== Sus scrofa PTK2, Focal adhesion kinase 1 [A0A287AJL8] ==

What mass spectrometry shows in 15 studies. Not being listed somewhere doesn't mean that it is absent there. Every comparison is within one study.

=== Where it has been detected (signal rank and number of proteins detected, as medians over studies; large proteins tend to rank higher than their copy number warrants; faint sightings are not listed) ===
- fermented sausage (Sus scrofa with Lactococcus lactis) — #400 of 1900 (1 study)
- cerebral cortex — #1200 of 4600 (1 study)
- lung lower lobe — #1200 of 3200 (1 study)
- lung upper lobe — #1100 of 2900 (1 study)
- pancreas — #1800 of 6500 (2 studies, 1700 to 1900)
- lung — #1500 of 4200 (2 studies, 1100 to 1800)
- lung — #1600 of 4600 (1 study)
- caudate nucleus — #1700 of 5100 (1 study)
- anterior pituitary cells — #2000 of 6400 (1 study)
- pancreatic ductal organoids — #2300 of 8300 (1 study)
- pituitary gland — #2300 of 6400 (1 study)
- artery — #1400 of 2100 (1 study)
- endometrium — #2900 of 5100 (1 study)
- longissimus dorsi muscle — #2900 of 5100 (1 study)
- liver — #3100 of 5600 (1 study)